## PIK3C2A – Phosphatidylinositol-4-phosphate 3-kinase catalytic subunit type 2 alpha in Sus scrofa

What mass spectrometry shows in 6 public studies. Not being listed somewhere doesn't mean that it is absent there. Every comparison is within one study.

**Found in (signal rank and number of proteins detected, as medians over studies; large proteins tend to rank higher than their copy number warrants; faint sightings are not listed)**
• anterior pituitary cells [no. 2500 of 6400 (1 study)]
• distal colon [no. 2000 of 3200 (1 study)]
• pituitary gland [no. 3000 of 6400 (1 study)]
• pancreatic ductal organoids [no. 3600 of 8300 (1 study)]
• endometrium [no. 3100 of 5100 (1 study)]
• lung [no. 4100 of 6100 (1 study)]